**Peptidyl-prolyl cis-trans isomerase (Cypl) in Drosophila melanogaster [Q9W0Q2]**

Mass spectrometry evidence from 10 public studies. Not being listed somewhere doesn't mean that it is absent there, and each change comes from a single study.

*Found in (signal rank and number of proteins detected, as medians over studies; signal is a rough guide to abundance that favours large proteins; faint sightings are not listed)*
testis | no. 2000 of 5700 (1 study)
prepupa | no. 2400 of 6900 (1 study)
S2R+ cells | no. 2100 of 4200 (1 study)
head | no. 3400 of 5800 (2 studies, 3000 to 3700)

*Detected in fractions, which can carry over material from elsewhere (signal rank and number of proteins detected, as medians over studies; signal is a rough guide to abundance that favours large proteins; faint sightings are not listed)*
L2-4 cells, cytoplasm | no. 630 of 3300 (1 study)
embryo, nucleus | no. 870 of 3600 (1 study)
L2-4 cells, membranes | no. 930 of 3900 (1 study)
L2-4 cells, chromatin | no. 890 of 3400 (1 study)

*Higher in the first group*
fat body of third instar Drosophila melanogaster larvae | POLγ exonuclease-deficient mtDNA mutator vs tamas wild-type control | 1.6x (n=4)
dissected guts of adult female Drosophila melanogaster | P. entomophila infection (16 h) vs uninfected | 1.8x (n=5)

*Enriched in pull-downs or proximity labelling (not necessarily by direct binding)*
NeutrAvidin pull-downs of biotinylated proteins from fat body of Drosophila melanogaster larvae 6 h after wing imaginal disc ablation | cytosolic V5-TurboID vs lacZ without TurboID | quantified only in cytosolic V5-TurboID (n=3)
NeutrAvidin pull-downs of biotinylated proteins from fat body of non-ablated Drosophila melanogaster larvae, sampled at the 0 h time point | cytosolic V5-TurboID vs lacZ without TurboID | quantified only in cytosolic V5-TurboID (n=3)